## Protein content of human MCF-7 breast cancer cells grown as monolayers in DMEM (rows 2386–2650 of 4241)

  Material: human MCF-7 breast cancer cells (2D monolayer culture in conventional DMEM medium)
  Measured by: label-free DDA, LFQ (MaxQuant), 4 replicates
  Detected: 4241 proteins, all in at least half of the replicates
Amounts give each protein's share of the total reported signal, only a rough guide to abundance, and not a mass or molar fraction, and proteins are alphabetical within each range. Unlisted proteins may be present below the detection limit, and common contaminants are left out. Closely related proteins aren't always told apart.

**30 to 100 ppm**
AAGAB; AAMP; ACP2; ADPGK; AGFG1; AK6; ANK3; AP2A2; AP3S1; ASH2L; ATAD1; ATL2; BACC1; BAG1; BPTF; BRCC3; C11orf54; C11orf68; C11orf98; C9orf78; CANT1; CCDC43; CD2AP; CEBPZ; CHD1; CHMP4A; CIB1.
CNOT3; COA6; COG6; COG8; COIL; CORO7; CRNKL1; CSNK1D/CSNK1E; CTSC; CUL4A; CWC15; CWF19L1; CYP51A1; DAG1; DCAF13; DCAF8; DDI2; DDX41; DECR2; DHPS; DHRS7B; DIS3; DNAJB12; DNAJC19; DNMT1; DPM3; DPP7.
DYNC1LI2; EARS2; EHD4; EIF4EBP2; EPS8L1; EXOC4; EXOC5; EXOC7; EXOSC1; EXOSC3; EXOSC4; FBXO22; FKBP11; FOXK1; FRG1; GALNT7; GAPVD1; GCLM; GEMIN4; GLYR1; GNL3; GOLT1B; Gphn; GSK3A; GSTT1; GTF3C1; GTF3C4.
GYS1; HAX1; HERC4; HS1BP3; HSD3B7; HSPA4L; IGFBP5; IK; INF2; IRF6; KIFBP; LAD1; LAMTOR4; LGALS3BP; LSR; LYPLAL1; MARK2; MCMBP; METTL1; METTL13; METTL16; MISP3; MLPH; MPDU1; MPHOSPH10; MRE11; MRFAP1.
MRI1; MRPL10; MRPL19; MRPL2; MRPL21; MRPL22; MRPL24; MRPL43; MRPL48; MRPL50; MRPS18A; MRPS25; MRPS27; MRPS28; MRPS9; MSMO1; MT-ND5; MYEF2; MYO5B; NACC1; NCAPG; NCDN; NCLN; NDUFB1; NDUFB8; NECAP2; NECTIN1.
NELFCD; NFKB1; NINJ1; NIPSNAP2; NMD3; NOC4L; NOP9; NRDC; NT5C; NUDT16L1; NUP107; NUP133; NUP214; NUP35; NUP43; NUP50; OSBPL9; OTUD6B; OXA1L; P4HA1; PACS1; PCBD2; PCCA; PCCB; PCID2; PDCL3; PDLIM5.
PDLIM7; PDZD11; PGM3; PHC3; PHF6; PI4KB; PIGT; PLCG1; PLPBP; PNPT1; POLR2J3/POLR2J2/POLR2J; POP1; PPP1R13L; PPP1R3D; PPP2R5C; PPP4R3A; PTP4A2; PTPMT1; PUS1; PWP2; PYCR2; QRICH1; RABL6; RAP2B; RBM17; RBM22; RBM28.
RDX/MSN; REXO2; RFC2; RFC3; RNF40; RPP40; RRM2B; RRP1B; RTF2; SAFB2; SARS2; SDC4; SEC24A; SEC62; SETD3; SIAE; SLC25A15; SLC29A1; SLTM; Smarcb1; SMC4; SMG8; SMNDC1; SMPD4; SMYD5; SNRNP27; SNX3.
SORT1; SPTBN2; SRSF11; STAM; STRN; STRN3; STX12; STX16; STX5; STXBP2; SUMF2; SYNGR1; TBCC; TBCD; TCEAL4; TEX10; THNSL1; TIMM17B; TIMM23/TIMM23B; TJP2; Tle3; TMEM11; TMEM65; TMX2; TOM1L2; TRAM1; TRAPPC2L.
TSR1; TXNL4A; UBE2G1; UBE2O; UBE2T; UBXN4; URM1; VANGL1; VKORC1; VKORC1L1; VPS26B; WASF2; WDR36; WDR55; WDR75; XPNPEP1; YARS2; YIPF4; YTHDF2; ZC3H4; ZMAT2; ZNF217.